# Nectin cell adhesion molecule 2 (Nectin2) in Rattus norvegicus

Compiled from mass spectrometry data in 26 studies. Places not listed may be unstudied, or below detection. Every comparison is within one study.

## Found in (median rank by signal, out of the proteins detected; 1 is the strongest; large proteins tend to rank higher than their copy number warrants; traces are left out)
Sertoli cells	no. 610 of 4400 (1 study)
urine	no. 430 of 1900 (1 study)
glomerulus	no. 1400 of 6200 (1 study)
spermatocytes	no. 1300 of 4300 (1 study)
atrial cardiomyocytes	no. 1500 of 4400 (1 study)
spermatids	no. 1700 of 4200 (1 study)
lung	no. 2200 of 7600 (2 studies, 2200 to 2300)
testis	no. 1700 of 4400 (2 studies, 1400 to 2000)
cardiac fibroblasts	no. 1600 of 2800 (1 study)
primitive heart tube	no. 2500 of 7100 (1 study)
cardiomyocytes	no. 1800 of 3500 (2 studies)
prostate	no. 2100 of 3900 (1 study)
PC12 cells	no. 2100 of 3600 (1 study)
cortical neurons	no. 2400 of 4700 (1 study)
heart primordium	no. 3000 of 7200 (1 study)
liver	no. 2500 of 4600 (3 studies, 2100 to 2500)
submandibular gland	no. 2500 of 4700 (1 study)
kidney	no. 3200 of 7300 (3 studies, 2800 to 3400)
kidney tubules	no. 3200 of 5900 (1 study)
heart	no. 3400 of 6500 (2 studies, 3000 to 3800)
bone marrow mesenchymal stromal cells	no. 3800 of 7300 (1 study)
trigeminal ganglion	no. 3300 of 4800 (1 study)
spinal cord	no. 4200 of 6700 (2 studies, 3500 to 4800)
INS-1E cells	no. 5500 of 10000 (1 study)

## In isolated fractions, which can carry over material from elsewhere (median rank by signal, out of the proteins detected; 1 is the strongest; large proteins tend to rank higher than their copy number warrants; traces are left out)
cortical neurons, cell surface	no. 120 of 830 (1 study)

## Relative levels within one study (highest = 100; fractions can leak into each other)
testis 100, lung 45, kidney 36, skeletal muscle 30
microvascular fragment spheroids 100, angiotumoroids 42, tumor cell spheroids 24
fractions of INS-1E cells: nucleus 100, membranes 44, whole 39, cytoplasm 5

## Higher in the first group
neonatal rat ventricular myocytes in culture; Tbx18 transduction vs GFP transduction: 1.3-fold (n=5)

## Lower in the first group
angiotumoroids of primary rat breast tumor cells co-cultured with adipose-derived microvascular fragments in low-attachment culture vs spheroids of rat adipose-derived microvascular fragments grown in low-attachment culture; angiotumoroid (tumor cells plus microvascular fragments) vs microvascular fragment spheroid: 2.3-fold (n=4)

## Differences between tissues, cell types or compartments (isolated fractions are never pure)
Rattus norvegicus INS-1E cells; cytoplasm vs total lysate: 9.5-fold lower (n=3)
Rattus norvegicus INS-1E cells; nucleus vs total lysate: 2.2-fold higher (n=3)
Rattus norvegicus; tubules vs glomeruli, after ex vivo perifusion: 6.4-fold lower (n=3)
Rattus norvegicus; testis vs kidney: 2.9-fold higher (n=4)